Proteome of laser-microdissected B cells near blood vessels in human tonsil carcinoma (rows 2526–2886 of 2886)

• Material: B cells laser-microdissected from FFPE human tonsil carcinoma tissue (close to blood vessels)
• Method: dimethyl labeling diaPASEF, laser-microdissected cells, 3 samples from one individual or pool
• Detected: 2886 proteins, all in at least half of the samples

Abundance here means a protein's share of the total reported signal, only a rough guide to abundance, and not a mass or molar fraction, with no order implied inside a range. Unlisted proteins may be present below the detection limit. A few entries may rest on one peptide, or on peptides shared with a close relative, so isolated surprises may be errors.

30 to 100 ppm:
Gene,Protein id,Name
AAMP,Q13685,Angio-associated migratory cell protein
ABCF3,Q9NUQ8,ATP-binding cassette sub-family F member 3
ABI1,Q8IZP0,Abl interactor 1
ABR,Q12979,Active breakpoint cluster region-related protein
ACSL1,P33121,Long-chain-fatty-acid--CoA ligase 1
ACSL3,O95573,Fatty acid CoA ligase Acsl3
ACSL4,O60488,Long-chain-fatty-acid--CoA ligase 4
ACTR1A,P61163,Alpha-centractin
ADAM10,O14672,Disintegrin and metalloproteinase domain-containing protein 10
ADAM17,P78536,Disintegrin and metalloproteinase domain-containing protein 17
ADISSP,Q9GZN8,Adipose-secreted signaling protein
AFG2A,Q8NB90,ATPase family gene 2 protein homolog A
AFM,P43652,Afamin
AGFG1,P52594,Arf-GAP domain and FG repeat-containing protein 1
AGPAT3,Q9NRZ7,1-acyl-sn-glycerol-3-phosphate acyltransferase gamma
AKAP13,Q12802,A-kinase anchor protein 13
ALDH16A1,Q8IZ83,Aldehyde dehydrogenase family 16 member A1
ANAPC1,Q9H1A4,Anaphase-promoting complex subunit 1
ANK3,Q12955,Ankyrin-3
ANKLE2,Q86XL3,Ankyrin repeat and LEM domain-containing protein 2
APOD,P05090,Apolipoprotein D
ARG1,P05089,Arginase-1
ARHGEF18,Q6ZSZ5,Rho guanine nucleotide exchange factor 18
ARL6IP4,Q66PJ3,ADP-ribosylation factor-like protein 6-interacting protein 4
ARMC8,Q8IUR7,Armadillo repeat-containing protein 8
ASCC3,Q8N3C0,Activating signal cointegrator 1 complex subunit 3
ATL2,Q8NHH9,Atlastin-2
ATXN3,P54252,Ataxin-3
B3GALT6,Q96L58,"Beta-1,3-galactosyltransferase 6"
BAG5,Q9UL15,BAG family molecular chaperone regulator 5
BAK1,Q16611,Bcl-2 homologous antagonist/killer
BANF1,O75531,Barrier-to-autointegration factor
BLOC1S3,Q6QNY0,Biogenesis of lysosome-related organelles complex 1 subunit 3
BMS1,Q14692,Ribosome biogenesis protein BMS1 homolog
BST2,Q10589,Bone marrow stromal antigen 2
C1R,P00736,Complement C1r subcomponent
C8B,P07358,Complement component C8 beta chain
CARMIL2,Q6F5E8,"Capping protein, Arp2/3 and myosin-I linker protein 2"
CC2D1A,Q6P1N0,Coiled-coil and C2 domain-containing protein 1A
CCDC22,O60826,Coiled-coil domain-containing protein 22
CD14,P08571,Monocyte differentiation antigen CD14
CD59,P13987,CD59 glycoprotein
CDC73,Q6P1J9,Parafibromin
CDK3,Q00526,Cyclin-dependent kinase 3
CDKN2AIP,Q9NXV6,CDKN2A-interacting protein
CETN3,O15182,Centrin-3
CFB,P00751,Complement factor B
CHORDC1,Q9UHD1,Cysteine and histidine-rich domain-containing protein 1
CIP2A,Q8TCG1,Protein CIP2A
CLEC3B,P05452,Tetranectin
CLSTN1,O94985,Calsyntenin-1
CNN3,Q15417,Calponin-3
CNOT6L,Q96LI5,CCR4-NOT transcription complex subunit 6-like
COA4,Q9NYJ1,"Cytochrome c oxidase assembly factor 4 homolog, mitochondrial"
CPPED1,Q9BRF8,Serine/threonine-protein phosphatase CPPED1
CRYZL1,O95825,Quinone oxidoreductase-like protein 1
CXXC1,Q9P0U4,CXXC-type zinc finger protein 1
DAG1,Q14118,Dystroglycan 1
DAP3,P51398,Small ribosomal subunit protein mS29
DCTPP1,Q9H773,dCTP pyrophosphatase 1
DHPS,P49366,Deoxyhypusine synthase
DHX29,Q7Z478,ATP-dependent RNA helicase DHX29
DNAJA1,P31689,DnaJ homolog subfamily A member 1
DOCK10,Q96BY6,Dedicator of cytokinesis protein 10
DOCK9,Q9BZ29,Dedicator of cytokinesis protein 9
DUSP23,Q9BVJ7,Dual specificity protein phosphatase 23
ECM1,Q16610,Extracellular matrix protein 1
EEF2K,O00418,Eukaryotic elongation factor 2 kinase
EHD2,Q9NZN4,EH domain-containing protein 2
EIF3D,O15371,Eukaryotic translation initiation factor 3 subunit D
EIF4EBP1,Q13541,Eukaryotic translation initiation factor 4E-binding protein 1
EMILIN2,Q9BXX0,EMILIN-2
ENDOD1,O94919,Endonuclease domain-containing 1 protein
EPS15L1,Q9UBC2,Epidermal growth factor receptor substrate 15-like 1
ERBIN,Q96RT1,Erbin
ERLEC1,Q96DZ1,Endoplasmic reticulum lectin 1
EVI2B,P34910,Protein EVI2B
EXOC2,Q96KP1,Exocyst complex component 2
EXOC5,O00471,Exocyst complex component 5
EXOSC2,Q13868,Exosome complex component RRP4
EXOSC9,Q06265,Exosome complex component RRP45
FAH,P16930,Fumarylacetoacetase
FAHD1,Q6P587,"Oxaloacetate tautomerase FAHD1, mitochondrial"
FBXO4,Q9UKT5,F-box only protein 4
FERMT1,Q9BQL6,Fermitin family homolog 1
FGD4,Q96M96,"FYVE, RhoGEF and PH domain-containing protein 4"
FHIP2A,Q5W0V3,FHF complex subunit HOOK interacting protein 2A
FKBP3,Q00688,Peptidyl-prolyl cis-trans isomerase FKBP3
FYCO1,Q9BQS8,FYVE and coiled-coil domain-containing protein 1
FYTTD1,Q96QD9,UAP56-interacting factor
GCFC2,P16383,Intron Large complex component GCFC2
GGPS1,O95749,Geranylgeranyl pyrophosphate synthase
GM2A,P17900,Ganglioside GM2 activator
GPHN,Q9NQX3,Gephyrin
GPS1,Q13098,COP9 signalosome complex subunit 1
GTPBP3,Q969Y2,"5-taurinomethyluridine-[tRNA] synthase subunit GTPB3, mitochondrial"
HACD4,Q5VWC8,Very-long-chain (3R)-3-hydroxyacyl-CoA dehydratase 4
HBS1L,Q9Y450,HBS1-like protein
HEATR1,Q9H583,HEAT repeat-containing protein 1
HEATR3,Q7Z4Q2,HEAT repeat-containing protein 3
HEXB,P07686,Beta-hexosaminidase subunit beta
HMBS,P08397,Porphobilinogen deaminase
HMGN5,P82970,High mobility group nucleosome-binding domain-containing protein 5
HNMT,P50135,Histamine N-methyltransferase
HSD17B8,Q92506,(3R)-3-hydroxyacyl-CoA dehydrogenase
HSDL1,Q3SXM5,Inactive hydroxysteroid dehydrogenase-like protein 1
HSPA13,P48723,Heat shock 70 kDa protein 13
HTT,P42858,Huntingtin
ICAM1,P05362,Intercellular adhesion molecule 1
IDO1,P14902,"Indoleamine 2,3-dioxygenase 1"
IGF2BP3,O00425,Insulin-like growth factor 2 mRNA-binding protein 3
IGFBP7,Q16270,Insulin-like growth factor-binding protein 7
IGKV1-16,P04430,Immunoglobulin kappa variable 1-16
ILKAP,Q9H0C8,Integrin-linked kinase-associated serine/threonine phosphatase 2C
INF2,Q27J81,Inverted formin-2
INPP1,P49441,Inositol polyphosphate 1-phosphatase
INTS14,Q96SY0,Integrator complex subunit 14
IREB2,P48200,Iron-responsive element-binding protein 2
IRF5,Q13568,Interferon regulatory factor 5
ITGAX,P20702,Integrin alpha-X
ITGB5,P18084,Integrin beta-5
ITM2B,Q9Y287,Integral membrane protein 2B
KANK2,Q63ZY3,KN motif and ankyrin repeat domain-containing protein 2
KCNAB2,Q13303,Voltage-gated potassium channel subunit beta-2
KDM2A,Q9Y2K7,Lysine-specific demethylase 2A
KHDRBS1,Q07666,"KH domain-containing, RNA-binding, signal transduction-associated protein 1"
KIF13B,Q9NQT8,Kinesin-like protein KIF13B
KPNA2,P52292,Importin subunit alpha-1
KPNA4,O00629,Importin subunit alpha-3
LARS2,Q15031,"Leucine--tRNA ligase, mitochondrial"
LIG3,P49916,DNA ligase 3
LNPK,Q9C0E8,Endoplasmic reticulum junction formation protein lunapark
LPIN3,Q9BQK8,Phosphatidate phosphatase LPIN3
LRCH3,Q96II8,DISP complex protein LRCH3
LRRC14,Q15048,Leucine-rich repeat-containing protein 14
LYSMD2,Q8IV50,LysM and putative peptidoglycan-binding domain-containing protein 2
MANF,P55145,Mesencephalic astrocyte-derived neurotrophic factor
MCEE,Q96PE7,"Methylmalonyl-CoA epimerase, mitochondrial"
MED14,O60244,Mediator of RNA polymerase II transcription subunit 14
MED24,O75448,Mediator of RNA polymerase II transcription subunit 24
MED25,Q71SY5,Mediator of RNA polymerase II transcription subunit 25
METTL1,Q9UBP6,tRNA (guanine-N(7)-)-methyltransferase
MFN1,Q8IWA4,Mitofusin-1
MIEN1,Q9BRT3,Migration and invasion enhancer 1
MINK1,Q8N4C8,Misshapen-like kinase 1
MMAA,Q8IVH4,"Methylmalonic aciduria type A protein, mitochondrial"
MPI,P34949,Mannose-6-phosphate isomerase
MPP1,Q00013,55 kDa erythrocyte membrane protein
MRI1,Q9BV20,Methylthioribose-1-phosphate isomerase
MRPL12,P52815,Large ribosomal subunit protein bL12m
MRPL39,Q9NYK5,Large ribosomal subunit protein mL39
MRPL4,Q9BYD3,Large ribosomal subunit protein uL4m
MRPS25,P82663,Small ribosomal subunit protein mS25
MRPS27,Q92552,Small ribosomal subunit protein mS27
MT-ND4,P03905,NADH-ubiquinone oxidoreductase chain 4
MTIF2,P46199,"Translation initiation factor IF-2, mitochondrial"
MTMR1,Q13613,Phosphatidylinositol-3-phosphate phosphatase MTMR1
MTMR14,Q8NCE2,"Phosphatidylinositol-3,5-bisphosphate 3-phosphatase MTMR14"
MUCL1,Q96DR8,Mucin-like protein 1
MXRA5,Q9NR99,Matrix-remodeling-associated protein 5
NAA50,Q9GZZ1,N-alpha-acetyltransferase 50
NAXD,Q8IW45,ATP-dependent (S)-NAD(P)H-hydrate dehydratase
NCF2,P19878,Neutrophil cytosol factor 2
NCOR2,Q9Y618,Nuclear receptor corepressor 2
NDE1,Q9NXR1,Nuclear distribution protein nudE homolog 1
NDRG3,Q9UGV2,Protein NDRG3
NFKB1,P19838,Nuclear factor NF-kappa-B p105 subunit
NFU1,Q9UMS0,"NFU1 iron-sulfur cluster scaffold homolog, mitochondrial"
NGLY1,Q96IV0,Peptide-N(4)-(N-acetyl-beta-glucosaminyl)asparagine amidase
NOL7,Q9UMY1,U3 small nucleolar RNA-associated protein NOL7
NPEPL1,Q8NDH3,Probable aminopeptidase NPEPL1
NQO1,P15559,NAD(P)H dehydrogenase [quinone] 1
NR3C1,P04150,Glucocorticoid receptor
NUBP1,P53384,Cytosolic Fe-S cluster assembly factor NUBP1
NUDT4,Q9NZJ9,Diphosphoinositol polyphosphate phosphohydrolase 2
NUP35,Q8NFH5,Nucleoporin NUP35
OGA,O60502,Protein O-GlcNAcase
OS9,Q13438,Protein OS-9
OSBPL2,Q9H1P3,Oxysterol-binding protein-related protein 2
PBRM1,Q86U86,Protein polybromo-1
PEX10,O60683,Peroxisome biogenesis factor 10
PFKM,P08237,"ATP-dependent 6-phosphofructokinase, muscle type"
PFN2,P35080,Profilin-2
PGM2L1,Q6PCE3,"Glucose 1,6-bisphosphate synthase"
PI4K2A,Q9BTU6,Phosphatidylinositol 4-kinase type 2-alpha
PI4KA,P42356,Phosphatidylinositol 4-kinase alpha
PIP,P12273,Prolactin-inducible protein
PLEK,P08567,Pleckstrin
PMF1,Q6P1K2,Polyamine-modulated factor 1
POLE3,Q9NRF9,DNA polymerase epsilon subunit 3
PON1,P27169,Serum paraoxonase/arylesterase 1
POP1,Q99575,Ribonucleases P/MRP protein subunit POP1
PPIE,Q9UNP9,Peptidyl-prolyl cis-trans isomerase E
PPIP5K2,O43314,Inositol hexakisphosphate and diphosphoinositol-pentakisphosphate kinase 2
PPP2R5A,Q15172,Serine/threonine-protein phosphatase 2A 56 kDa regulatory subunit alpha isoform
PPP2R5D,Q14738,Serine/threonine-protein phosphatase 2A 56 kDa regulatory subunit delta isoform
PRKCI,P41743,Protein kinase C iota type
PRRC2A,P48634,Protein PRRC2A
PTDSS1,P48651,Phosphatidylserine synthase 1
PTGR1,Q14914,Prostaglandin reductase 1
PTRH2,Q9Y3E5,"Peptidyl-tRNA hydrolase 2, mitochondrial"
PWP2,Q15269,Periodic tryptophan protein 2 homolog
PYCR3,Q53H96,Pyrroline-5-carboxylate reductase 3
QDPR,P09417,Dihydropteridine reductase
QTRT1,Q9BXR0,Queuine tRNA-ribosyltransferase catalytic subunit 1
R3HDM2,Q9Y2K5,R3H domain-containing protein 2
RABEP2,Q9H5N1,Rab GTPase-binding effector protein 2
RALB,P11234,Ras-related protein Ral-B
RBM4B/RBM4,Q9BQ04,RNA-binding protein 4B
RELCH,Q9P260,RAB11-binding protein RELCH
RFC3,P40938,Replication factor C subunit 3
RICTOR,Q6R327,Rapamycin-insensitive companion of mTOR
RNASEH2A,O75792,Ribonuclease H2 subunit A
RNASET2,O00584,Ribonuclease T2
RNF31,Q96EP0,E3 ubiquitin-protein ligase RNF31
RO60,P10155,RNA-binding protein RO60
RPAP1,Q9BWH6,RNA polymerase II-associated protein 1
RPS6KA3,P51812,Ribosomal protein S6 kinase alpha-3
RRM1,P23921,Ribonucleoside-diphosphate reductase large subunit
SAP30BP,Q9UHR5,SAP30-binding protein
SBNO1,A3KN83,Protein strawberry notch homolog 1
SCYL2,Q6P3W7,SCY1-like protein 2
SDSL,Q96GA7,Serine dehydratase-like
SELENOS,Q9BQE4,Selenoprotein S
SETD1A,O15047,Histone-lysine N-methyltransferase SETD1A
SGPL1,O95470,Sphingosine-1-phosphate lyase 1
SH2D1A,O60880,SH2 domain-containing protein 1A
SH3GLB1,Q9Y371,Endophilin-B1
SH3PXD2B,A1X283,SH3 and PX domain-containing protein 2B
SKIC8,Q9GZS3,Superkiller complex protein 8
SLC27A4,Q6P1M0,Long-chain fatty acid transport protein 4
SLC35A2,P78381,UDP-galactose translocator
SLC44A2,Q8IWA5,Choline transporter-like protein 2
SLC4A7,Q9Y6M7,Sodium bicarbonate cotransporter 3
SLTM,Q9NWH9,SAFB-like transcription modulator
SMG9,Q9H0W8,Nonsense-mediated mRNA decay factor SMG9
SOS1,Q07889,Son of sevenless homolog 1
SRCAP,Q6ZRS2,Helicase SRCAP
SREK1,Q8WXA9,Splicing regulatory glutamine/lysine-rich protein 1
SRXN1,Q9BYN0,Sulfiredoxin-1
STARD5,Q9NSY2,StAR-related lipid transfer protein 5
STK17B,O94768,Serine/threonine-protein kinase 17B
STRIP1,Q5VSL9,Striatin-interacting protein 1
STUB1,Q9UNE7,E3 ubiquitin-protein ligase CHIP
SUGP1,Q8IWZ8,SURP and G-patch domain-containing protein 1
TAB1,Q15750,TGF-beta-activated kinase 1 and MAP3K7-binding protein 1
TAF4,O00268,Transcription initiation factor TFIID subunit 4
TBC1D10A,Q9BXI6,TBC1 domain family member 10A
TBC1D5,Q92609,TBC1 domain family member 5
TBL2,Q9Y4P3,Transducin beta-like protein 2
TCOF1,Q13428,Treacle protein
TDRKH,Q9Y2W6,Tudor and KH domain-containing protein
TERF2IP,Q9NYB0,Telomeric repeat-binding factor 2-interacting protein 1
TFPT,P0C1Z6,TCF3 fusion partner
THBS2,P35442,Thrombospondin-2
THEMIS2,Q5TEJ8,Protein THEMIS2
THOP1,P52888,Thimet oligopeptidase
THUMPD3,Q9BV44,tRNA (guanine(6)-N(2))-methyltransferase THUMP3
TMEM201,Q5SNT2,Transmembrane protein 201
TMEM263,Q8WUH6,Transmembrane protein 263
TMPPE,Q6ZT21,Transmembrane protein with metallophosphoesterase domain
TMX3,Q96JJ7,Protein disulfide-isomerase TMX3
TNPO2,O14787,Transportin-2
TNS3,Q68CZ2,Tensin-3
TOP3B,O95985,DNA topoisomerase 3-beta-1
TOR4A,Q9NXH8,Torsin-4A
TOX4,O94842,TOX high mobility group box family member 4
TRA2A,Q13595,Transformer-2 protein homolog alpha
TRAPPC5,Q8IUR0,Trafficking protein particle complex subunit 5
TRRAP,Q9Y4A5,Transformation/transcription domain-associated protein
TTC39C,Q8N584,Tetratricopeptide repeat protein 39C
TXN2,Q99757,"Thioredoxin, mitochondrial"
UAP1L1,Q3KQV9,UDP-N-acetylhexosamine pyrophosphorylase-like protein 1
UBAC1,Q9BSL1,Ubiquitin-associated domain-containing protein 1
UBE2O,Q9C0C9,(E3-independent) E2 ubiquitin-conjugating enzyme
UGT1A6,P19224,UDP-glucuronosyltransferase 1A6
UPF2,Q9HAU5,Regulator of nonsense transcripts 2
UPF3B,Q9BZI7,Regulator of nonsense transcripts 3B
USP24,Q9UPU5,Ubiquitin carboxyl-terminal hydrolase 24
USP47,Q96K76,Ubiquitin carboxyl-terminal hydrolase 47
UTP20,O75691,Small subunit processome component 20 homolog
VAMP7,P51809,Vesicle-associated membrane protein 7
VPS25,Q9BRG1,Vacuolar protein-sorting-associated protein 25
VPS33B,Q9H267,Vacuolar protein sorting-associated protein 33B
VPS35L,Q7Z3J2,VPS35 endosomal protein-sorting factor-like
VPS51,Q9UID3,Vacuolar protein sorting-associated protein 51 homolog
VWA5A,O00534,von Willebrand factor A domain-containing protein 5A
WASF2,Q9Y6W5,Actin-binding protein WASF2
WDR26,Q9H7D7,WD repeat-containing protein 26
WDR37,Q9Y2I8,WD repeat-containing protein 37
WDR5,P61964,WD repeat-containing protein 5
WDR55,Q9H6Y2,WD repeat-containing protein 55
WIZ,O95785,Protein Wiz
XPOT,O43592,Exportin-T
YJU2,Q9BW85,Splicing factor YJU2
ZGPAT,Q8N5A5,Zinc finger CCCH-type with G patch domain-containing protein
ZZEF1,O43149,Zinc finger ZZ-type and EF-hand domain-containing protein 1

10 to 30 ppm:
Gene name,Accession,Name
AAK1,Q2M2I8,AP2-associated protein kinase 1
AKAP8L,Q9ULX6,A-kinase anchor protein 8-like
ANP32E,Q9BTT0,Acidic leucine-rich nuclear phosphoprotein 32 family member E
AP4S1,Q9Y587,AP-4 complex subunit sigma-1
APOBR,Q0VD83,Apolipoprotein B receptor
BAP1,Q92560,Ubiquitin carboxyl-terminal hydrolase BAP1
BCCIP,Q9P287,BRCA2 and CDKN1A-interacting protein
C1QB,P02746,Complement C1q subcomponent subunit B
CCDC93,Q567U6,Coiled-coil domain-containing protein 93
CDC16,Q13042,Cell division cycle protein 16 homolog
CEBPZ,Q03701,CCAAT/enhancer-binding protein zeta
CHUK,O15111,Inhibitor of nuclear factor kappa-B kinase subunit alpha
CIT,O14578,Citron Rho-interacting kinase
CSNK1A1,P48729,Casein kinase I isoform alpha
CYBRD1,Q53TN4,Plasma membrane ascorbate-dependent reductase CYBRD1
DHX8,Q14562,ATP-dependent RNA helicase DHX8
DLGAP4,Q9Y2H0,Disks large-associated protein 4
DNAJC1,Q96KC8,DnaJ homolog subfamily C member 1
DNMT1,P26358,DNA (cytosine-5)-methyltransferase 1
DOCK7,Q96N67,Dedicator of cytokinesis protein 7
ENPP2,Q13822,Autotaxin
ETS1,P14921,Protein C-ets-1
FCN3,O75636,Ficolin-3
FUOM,A2VDF0,Fucose mutarotase
GPATCH11,Q8N954,G patch domain-containing protein 11
HAGH,Q16775,"Hydroxyacylglutathione hydrolase, mitochondrial"
HAUS5,O94927,HAUS augmin-like complex subunit 5
HERC1,Q15751,Probable E3 ubiquitin-protein ligase HERC1
HPGD,P15428,15-hydroxyprostaglandin dehydrogenase [NAD(+)]
INPPL1,O15357,"Phosphatidylinositol 3,4,5-trisphosphate 5-phosphatase 2"
IRF2BP1,Q8IU81,Interferon regulatory factor 2-binding protein 1
KIF15,Q9NS87,Kinesin-like protein KIF15
LEMD2,Q8NC56,LEM domain-containing protein 2
LLPH,Q9BRT6,Protein LLP homolog
NAGLU,P54802,Alpha-N-acetylglucosaminidase
NECAP1,Q8NC96,Adaptin ear-binding coat-associated protein 1
NFIC,P08651,Nuclear factor 1 C-type
NME7,Q9Y5B8,Nucleoside diphosphate kinase homolog 7
NOC4L,Q9BVI4,Nucleolar complex protein 4 homolog
NUSAP1,Q9BXS6,Nucleolar and spindle-associated protein 1
OAT,P04181,"Ornithine aminotransferase, mitochondrial"
PDXP,Q96GD0,Chronophin
PHAX,Q9H814,Phosphorylated adapter RNA export protein
PIK3C3,Q8NEB9,Phosphatidylinositol 3-kinase catalytic subunit type 3
PODXL,O00592,Podocalyxin
PTGS1/PTGS2,P23219,Prostaglandin G/H synthase 1
RAB33B,Q9H082,Ras-related protein Rab-33B
RALYL,Q86SE5,RNA-binding Raly-like protein
RDH11,Q8TC12,Retinol dehydrogenase 11
REPS1,Q96D71,RalBP1-associated Eps domain-containing protein 1
SBF2,Q86WG5,Myotubularin-related protein 13
SF3A2,Q15428,Splicing factor 3A subunit 2
SLC25A35,Q3KQZ1,Solute carrier family 25 member 35
SMC6,Q96SB8,Structural maintenance of chromosomes protein 6
TIMM29,Q9BSF4,Mitochondrial import inner membrane translocase subunit Tim29
TMEM40,Q8WWA1,Transmembrane protein 40
TRAPPC11,Q7Z392,Trafficking protein particle complex subunit 11
USP8,P40818,Ubiquitin carboxyl-terminal hydrolase 8
UTP15,Q8TED0,U3 small nucleolar RNA-associated protein 15 homolog
WDR91,A4D1P6,WD repeat-containing protein 91
ZNF207,O43670,BUB3-interacting and GLEBS motif-containing protein ZNF207

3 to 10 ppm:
Gene,Accession,Protein name
DBI,P07108,Acyl-CoA-binding protein
GLMN,Q92990,Glomulin
MBTD1,Q05BQ5,MBT domain-containing protein 1